Syncrip, isoform J (CG17838), Drosophila melanogaster

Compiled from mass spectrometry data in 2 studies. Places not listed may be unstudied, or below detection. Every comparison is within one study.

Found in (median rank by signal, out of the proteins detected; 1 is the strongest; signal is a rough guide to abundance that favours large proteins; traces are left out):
• whole body — #960 of 3100 (1 study)
• female reproductive tract — #820 of 1700 (1 study)
• male accessory gland — #1000 of 1500 (1 study)